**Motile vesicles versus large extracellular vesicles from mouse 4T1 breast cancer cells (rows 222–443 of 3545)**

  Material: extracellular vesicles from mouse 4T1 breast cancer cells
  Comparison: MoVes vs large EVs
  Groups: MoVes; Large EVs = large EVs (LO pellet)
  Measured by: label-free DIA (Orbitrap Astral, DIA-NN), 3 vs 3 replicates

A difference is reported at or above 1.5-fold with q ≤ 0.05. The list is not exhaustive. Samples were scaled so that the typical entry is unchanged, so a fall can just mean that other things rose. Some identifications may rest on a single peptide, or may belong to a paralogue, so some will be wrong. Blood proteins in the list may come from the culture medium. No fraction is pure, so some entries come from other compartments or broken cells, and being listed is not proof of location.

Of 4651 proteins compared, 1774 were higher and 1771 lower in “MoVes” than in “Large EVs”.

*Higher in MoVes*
Ndufv2 (NADH dehydrogenase [ubiquinone] flavoprotein 2, mitochondrial): 20×, 3/3 agree; Mrpl50 (Large ribosomal subunit protein mL50): 19×, 3/3 agree; Mrps24 (Small ribosomal subunit protein uS3m): 19×, 3/3 agree; Mrpl28 (Large ribosomal subunit protein bL28m): 19×, 3/3 agree; Crat (Carnitine O-acetyltransferase): 19×, 3/3 agree; Prcp (Lysosomal Pro-X carboxypeptidase): 19×, 3/3 agree; Serpinb1b (Leukocyte elastase inhibitor B): 19×, 3/3 agree; Nagpa (N-acetylglucosamine-1-phosphodiester alpha-N-acetylglucosaminidase): 19×, 3/3 agree; Ndst1 (Bifunctional heparan sulfate N-deacetylase/N-sulfotransferase 1): 19×, 3/3 agree; Pofut1 (GDP-fucose protein O-fucosyltransferase 1): 19×, 3/3 agree; Ptcd2 (Pentatricopeptide repeat-containing protein 2, mitochondrial): 19×, 3/3 agree; Dpp7 (Dipeptidyl peptidase 2): 19×, 3/3 agree.
Ndufs6 (NADH dehydrogenase [ubiquinone] iron-sulfur protein 6, mitochondrial): 19×, 3/3 agree; Fastkd2 (FAST kinase domain-containing protein 2, mitochondrial): 19×, 3/3 agree; Mrpl39 (Large ribosomal subunit protein mL39): 19×, 3/3 agree; Gm2a (Ganglioside GM2 activator): 18×, 3/3 agree; Lamp1 (Lysosome-associated membrane glycoprotein 1): 18×, 3/3 agree; Mrps27 (Small ribosomal subunit protein mS27): 18×, 3/3 agree; Txndc5 (Thioredoxin domain-containing protein 5): 18×, 3/3 agree; Pnpt1 (Polyribonucleotide nucleotidyltransferase 1, mitochondrial): 18×, 3/3 agree; Mrpl45 (Large ribosomal subunit protein mL45): 18×, 3/3 agree; Ftsj3 (pre-rRNA 2'-O-ribose RNA methyltransferase FTSJ3): 18×, 3/3 agree; Mrps25 (Small ribosomal subunit protein mS25): 18×, 3/3 agree; Mrps9 (Small ribosomal subunit protein uS9m): 18×, 3/3 agree.
Uqcc2 (Ubiquinol-cytochrome c reductase complex assembly factor 2): 18×, 3/3 agree; Glud1 (Glutamate dehydrogenase 1, mitochondrial): 18×, 3/3 agree; Qrsl1 (Glutamyl-tRNA(Gln) amidotransferase subunit A, mitochondrial): 18×, 3/3 agree; Mrpl44 (Large ribosomal subunit protein mL44): 18×, 3/3 agree; Mrpl20 (Large ribosomal subunit protein bL20m): 18×, 3/3 agree; Isca2 (Iron-sulfur cluster assembly 2 homolog, mitochondrial): 18×, 3/3 agree; Sumf2 (Inactive C-alpha-formylglycine-generating enzyme 2): 18×, 3/3 agree; Hspa5 (Endoplasmic reticulum chaperone BiP): 18×, 3/3 agree; Mrpl24 (Large ribosomal subunit protein uL24m): 18×, 3/3 agree; Mrps15 (Small ribosomal subunit protein uS15m): 18×, 3/3 agree; Rpusd4 (Pseudouridylate synthase RPUSD4, mitochondrial): 18×, 3/3 agree; Slc25a30 (Kidney mitochondrial carrier protein 1): 18×, 3/3 agree.
Mgme1 (Mitochondrial genome maintenance exonuclease 1): 18×, 3/3 agree; Mrps31 (Small ribosomal subunit protein mS31): 18×, 3/3 agree; Atrnl1 (Attractin-like protein 1): 18×, 3/3 agree; Ndufv1 (NADH dehydrogenase [ubiquinone] flavoprotein 1, mitochondrial): 17×, 3/3 agree; Cdcp1 (CUB domain-containing protein 1): 17×, 3/3 agree; Mrps7 (Small ribosomal subunit protein uS7m): 17×, 3/3 agree; Mrpl32 (Large ribosomal subunit protein bL32m): 17×, 3/3 agree; Mrps33 (Small ribosomal subunit protein mS33): 17×, 3/3 agree; P4hb (Protein disulfide-isomerase): 17×, 3/3 agree; Mrpl4 (Large ribosomal subunit protein uL4m): 17×, 3/3 agree; Mrpl15 (Large ribosomal subunit protein uL15m): 17×, 3/3 agree; Malsu1 (Mitochondrial assembly of ribosomal large subunit protein 1): 17×, 3/3 agree.
Manba (Beta-mannosidase): 17×, 3/3 agree; Mrpl58 (Large ribosomal subunit protein mL62): 16×, 3/3 agree; Mrpl23 (Large ribosomal subunit protein uL23m): 16×, 3/3 agree; Ifi30 (Gamma-interferon-inducible lysosomal thiol reductase): 16×, 3/3 agree; Grin3b (Glutamate receptor ionotropic, NMDA 3B): 16×, 3/3 agree; Timm44 (Mitochondrial import inner membrane translocase subunit TIM44): 16×, 3/3 agree; Dap3 (Small ribosomal subunit protein mS29): 16×, 3/3 agree; Pdia4 (Protein disulfide-isomerase A4): 16×, 3/3 agree; Uqcc1 (Ubiquinol-cytochrome c reductase complex assembly factor 1): 16×, 3/3 agree; Mrps22 (Small ribosomal subunit protein mS22): 16×, 3/3 agree; Slirp (SRA stem-loop-interacting RNA-binding protein, mitochondrial): 16×, 3/3 agree; Tbrg4 (FAST kinase domain-containing protein 4): 16×, 3/3 agree.
Mrps10 (Small ribosomal subunit protein uS10m): 16×, 3/3 agree; Abhd10 (Palmitoyl-protein thioesterase ABHD10, mitochondrial): 16×, 3/3 agree; Chrnb1 (Acetylcholine receptor subunit beta): 16×, 3/3 agree; Mrpl48 (Large ribosomal subunit protein mL48): 16×, 3/3 agree; Ghitm (Growth hormone-inducible transmembrane protein): 16×, 3/3 agree; Fkbp2 (Peptidyl-prolyl cis-trans isomerase FKBP2): 15×, 3/3 agree; Glmp (Glycosylated lysosomal membrane protein): 15×, 3/3 agree; Mrpl47 (Large ribosomal subunit protein uL29m): 15×, 3/3 agree; Ndufaf2 (NADH dehydrogenase [ubiquinone] 1 alpha subcomplex assembly factor 2): 15×, 3/3 agree; Mrpl53 (Large ribosomal subunit protein mL53): 15×, 3/3 agree; Cadm4 (Cell adhesion molecule 4): 15×, 3/3 agree; Poglut1 (Protein O-glucosyltransferase 1): 15×, 3/3 agree.
Pdia3 (Protein disulfide-isomerase A3): 15×, 3/3 agree; Rexo2 (Oligoribonuclease, mitochondrial): 15×, 3/3 agree; Minpp1 (Multiple inositol polyphosphate phosphatase 1): 15×, 3/3 agree; Mrps2 (Small ribosomal subunit protein uS2m): 15×, 3/3 agree; Extl2 (Exostosin-like 2): 15×, 3/3 agree; Mrpl21 (Large ribosomal subunit protein bL21m): 15×, 3/3 agree; Galns (N-acetylgalactosamine-6-sulfatase): 15×, 3/3 agree; Mrps26 (Small ribosomal subunit protein mS26): 15×, 3/3 agree; Prdx4 (Peroxiredoxin-4): 15×, 3/3 agree; Gns (N-acetylglucosamine-6-sulfatase): 15×, 3/3 agree; Mrps18a (Large ribosomal subunit protein mL66): 15×, 3/3 agree; Mrps11 (Small ribosomal subunit protein uS11m): 15×, 3/3 agree.
Polg2 (DNA polymerase subunit gamma-2): 15×, 3/3 agree; Abhd11 (sn-1-specific diacylglycerol lipase ABHD11): 15×, 3/3 agree; Shisa4 (Protein shisa-4): 15×, 3/3 agree; Tsfm (Elongation factor Ts, mitochondrial): 14×, 3/3 agree; Ethe1 (Persulfide dioxygenase ETHE1, mitochondrial): 14×, 3/3 agree; Mrpl10 (Large ribosomal subunit protein uL10m): 14×, 3/3 agree; Trap1 (Heat shock protein 75 kDa, mitochondrial): 14×, 3/3 agree; Sun1 (SUN domain-containing protein 1): 14×, 3/3 agree; Ndst2 (Bifunctional heparan sulfate N-deacetylase/N-sulfotransferase 2): 14×, 3/3 agree; Erp29 (Endoplasmic reticulum resident protein 29): 14×, 3/3 agree; Plod2 (Procollagen-lysine,2-oxoglutarate 5-dioxygenase 2): 14×, 3/3 agree; Mecr (Enoyl-[acyl-carrier-protein] reductase, mitochondrial): 14×, 3/3 agree.
Mesd (LRP chaperone MESD): 14×, 3/3 agree; Ndufs1 (NADH-ubiquinone oxidoreductase 75 kDa subunit, mitochondrial): 14×, 3/3 agree; Mrrf (Ribosome-recycling factor, mitochondrial): 14×, 3/3 agree; Gls (Glutaminase kidney isoform, mitochondrial): 14×, 3/3 agree; Jtb (Protein JTB): 14×, 3/3 agree; Gpx8 (Probable glutathione peroxidase 8): 14×, 3/3 agree; Rcc1l (RCC1-like G exchanging factor-like protein): 14×, 3/3 agree; Trmt10c (tRNA methyltransferase 10 homolog C): 14×, 3/3 agree; Mrps16 (Small ribosomal subunit protein bS16m): 14×, 3/3 agree; B3glct (Beta-1,3-glucosyltransferase): 14×, 3/3 agree; Mrpl49 (Large ribosomal subunit protein mL49): 14×, 3/3 agree; Gnptab (N-acetylglucosamine-1-phosphotransferase subunits alpha/beta): 14×, 3/3 agree.
Entpd6 (Ectonucleoside triphosphate diphosphohydrolase 6): 14×, 3/3 agree; Sh3pxd2a (SH3 and PX domain-containing protein 2A): 14×, 3/3 agree; Dlst (Dihydrolipoyllysine-residue succinyltransferase component of 2-oxoglutarate dehydrogenase complex, mitochondrial): 14×, 3/3 agree.

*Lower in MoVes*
Tuba4a (Tubulin alpha-4A chain): 17×, 3/3 agree; Psmc2 (26S proteasome regulatory subunit 7): 17×, 3/3 agree; Abraxas2 (BRISC complex subunit Abraxas 2): 17×, 2/2 agree; Api5 (Apoptosis inhibitor 5): 17×, 3/3 agree; Itga2b (Integrin alpha-IIb): 17×, 2/2 agree; Rpl38 (Large ribosomal subunit protein eL38): 17×, 3/3 agree; Srp54 (Signal recognition particle subunit SRP54): 17×, 2/2 agree; Tbc1d9b (TBC1 domain family member 9B): 17×, 2/2 agree; Eif3c (Eukaryotic translation initiation factor 3 subunit C): 17×, 3/3 agree; Vars1 (Valine--tRNA ligase): 17×, 3/3 agree; Rps27 (Small ribosomal subunit protein eS27): 17×, 3/3 agree; Tubb5 (Tubulin beta-5 chain): 16×, 3/3 agree; Serbp1 (SERPINE1 mRNA-binding protein 1): 16×, 3/3 agree; Dync1h1 (Cytoplasmic dynein 1 heavy chain 1): 16×, 3/3 agree; Cad (Multifunctional protein CAD): 16×, 3/3 agree; Tomm34 (Mitochondrial import receptor subunit TOM34): 16×, 3/3 agree; Dync1li1 (Cytoplasmic dynein 1 light intermediate chain 1): 16×, 3/3 agree; Ddx17 (Probable ATP-dependent RNA helicase DDX17): 16×, 3/3 agree; Gatd1 (Glutamine amidotransferase-like class 1 domain-containing protein 1): 16×, 2/2 agree; Tomm70 (Mitochondrial import receptor subunit TOM70): 16×, 3/3 agree; Ctps1 (CTP synthase 1): 15×, 3/3 agree; Tgm2 (Protein-glutamine gamma-glutamyltransferase 2): 15×, 3/3 agree; Samhd1 (Deoxynucleoside triphosphate triphosphohydrolase SAMHD1): 15×, 3/3 agree; Rpl23 (Large ribosomal subunit protein uL14): 15×, 3/3 agree; Eprs1 (Bifunctional glutamate/proline--tRNA ligase): 15×, 3/3 agree; Prps1 (Ribose-phosphate pyrophosphokinase 1): 15×, 3/3 agree; Psmd3 (26S proteasome non-ATPase regulatory subunit 3): 15×, 3/3 agree; Sec31a (Protein transport protein Sec31A): 15×, 3/3 agree.
Prps2 (Ribose-phosphate pyrophosphokinase 2): 15×, 2/2 agree; Psmd13 (26S proteasome non-ATPase regulatory subunit 13): 15×, 3/3 agree; Rpl23a (Large ribosomal subunit protein uL23): 15×, 3/3 agree; Dhx15 (ATP-dependent RNA helicase DHX15): 15×, 3/3 agree; Tubb6 (Tubulin beta-6 chain): 15×, 3/3 agree; Ddx5 (Probable ATP-dependent RNA helicase DDX5): 15×, 3/3 agree; Supt5h (Transcription elongation factor SPT5): 14×, 2/2 agree; Rps17 (Small ribosomal subunit protein eS17): 14×, 3/3 agree; Dync1li2 (Cytoplasmic dynein 1 light intermediate chain 2): 14×, 3/3 agree; Hnrnpk (Heterogeneous nuclear ribonucleoprotein K): 14×, 3/3 agree; Ptbp1 (Polypyrimidine tract-binding protein 1): 14×, 3/3 agree; Farsa (Phenylalanine--tRNA ligase alpha subunit): 14×, 3/3 agree; Cct7 (T-complex protein 1 subunit eta): 14×, 3/3 agree; Dnm1l (Dynamin-1-like protein): 14×, 3/3 agree; Tubb4b (Tubulin beta-4B chain): 14×, 3/3 agree; Hdac1 (Histone deacetylase 1): 14×, 3/3 agree; Cnot9 (CCR4-NOT transcription complex subunit 9): 14×, 2/2 agree; Babam1 (BRISC and BRCA1-A complex member 1): 14×, 2/2 agree; Sar1b (Small COPII coat GTPase SAR1B): 13×, 3/3 agree; Armc10 (Armadillo repeat-containing protein 10): 13×, 2/2 agree; Ap3b1 (AP-3 complex subunit beta-1): 13×, 3/3 agree; Dek (Protein DEK): 13×, 2/2 agree; Pfkm (ATP-dependent 6-phosphofructokinase, muscle type): 13×, 3/3 agree; Nrbp1 (Nuclear receptor-binding protein): 13×, 2/2 agree; Prpf38b (Pre-mRNA-splicing factor 38B): 13×, 3/3 agree; Parn (Poly(A)-specific ribonuclease PARN): 13×, 2/2 agree; H1-3 (Histone H1.3): 13×, 3/3 agree; H1-5 (Histone H1.5): 13×, 3/3 agree.
Rps26 (Small ribosomal subunit protein eS26): 13×, 2/2 agree; Dhx9 (ATP-dependent RNA helicase A): 13×, 3/3 agree; Tuba1c (Tubulin alpha-1C chain): 13×, 3/3 agree; Sec23ip (SEC23-interacting protein): 13×, 3/3 agree; Padi2 (Protein-arginine deiminase type-2): 13×, 2/2 agree; Gsdmd (Gasdermin-D): 13×, 3/3 agree; Focad (Focadhesin): 13×, 3/3 agree; Ints7 (Integrator complex subunit 7): 12×, 2/2 agree; Eif2s2 (Eukaryotic translation initiation factor 2 subunit 2): 12×, 3/3 agree; Elavl1 (ELAV-like protein 1): 12×, 3/3 agree; Naa15 (N-alpha-acetyltransferase 15, NatA auxiliary subunit): 12×, 3/3 agree; Hk2 (Hexokinase-2): 12×, 3/3 agree; Znf207 (BUB3-interacting and GLEBS motif-containing protein ZNF207): 12×, 3/3 agree; Eif2b4 (Translation initiation factor eIF2B subunit delta): 12×, 2/2 agree; Xpo4 (Exportin-4): 12×, 3/3 agree; Prpsap2 (Phosphoribosyl pyrophosphate synthase-associated protein 2): 12×, 2/2 agree; Psmd14 (26S proteasome non-ATPase regulatory subunit 14): 12×, 3/3 agree; Rars1 (Arginine--tRNA ligase, cytoplasmic): 12×, 3/3 agree; Actr10 (Actin-related protein 10): 12×, 2/2 agree; Copb1 (Coatomer subunit beta): 12×, 3/3 agree; Psmc4 (26S proteasome regulatory subunit 6B): 12×, 3/3 agree; Npm3 (Nucleoplasmin-3): 12×, 3/3 agree; Atl3 (Atlastin-3): 12×, 3/3 agree; Tubal3 (Tubulin alpha chain-like 3): 12×, 2/2 agree; Xpo1 (Exportin-1): 12×, 3/3 agree; Pcna (Proliferating cell nuclear antigen): 12×, 3/3 agree; Hdgf (Hepatoma-derived growth factor): 12×, 3/3 agree; Eif1ax (Eukaryotic translation initiation factor 1A, X-chromosomal): 12×, 3/3 agree.
Cse1l (Exportin-2): 12×, 3/3 agree; Eml3 (Echinoderm microtubule-associated protein-like 3): 12×, 2/2 agree; Gfpt1 (Glutamine--fructose-6-phosphate aminotransferase [isomerizing] 1): 12×, 3/3 agree; Scamp4 (Secretory carrier-associated membrane protein 4): 12×, 3/3 agree; Ifi35 (Interferon-induced 35 kDa protein homolog): 11×, 3/3 agree; Armc8 (Armadillo repeat-containing protein 8): 11×, 2/2 agree; Ran (GTP-binding nuclear protein Ran): 11×, 3/3 agree; Arih1 (E3 ubiquitin-protein ligase ARIH1): 11×, 3/3 agree; Myh14 (Myosin-14): 11×, 3/3 agree; Pef1 (Peflin): 11×, 3/3 agree; Hp1bp3 (Heterochromatin protein 1-binding protein 3): 11×, 2/2 agree; Igbp1 (Immunoglobulin-binding protein 1): 11×, 3/3 agree; Map1s (Microtubule-associated protein 1S): 11×, 3/3 agree; Idh1 (Isocitrate dehydrogenase [NADP] cytoplasmic): 11×, 3/3 agree; Sart3 (Spliceosome associated factor 3, U4/U6 recycling protein): 11×, 2/2 agree; Btf3l4 (Transcription factor BTF3 homolog 4): 11×, 3/3 agree; Srsf1 (Serine/arginine-rich splicing factor 1): 11×, 2/2 agree; Hdac6 (Protein deacetylase HDAC6): 11×, 2/2 agree; Qars1 (Glutamine--tRNA ligase): 11×, 3/3 agree; Hnrnpa3 (Heterogeneous nuclear ribonucleoprotein A3): 11×, 3/3 agree; Myh9 (Myosin-9): 11×, 3/3 agree; Rad50 (DNA repair protein RAD50): 11×, 2/2 agree; Myo6 (Unconventional myosin-VI): 11×, 3/3 agree; Myo18a (Unconventional myosin-XVIIIa): 11×, 3/3 agree; Smc3 (Structural maintenance of chromosomes protein 3): 11×, 2/2 agree; Vcp (Transitional endoplasmic reticulum ATPase): 11×, 3/3 agree; Ecpas (Proteasome adapter and scaffold protein ECM29): 11×, 2/2 agree.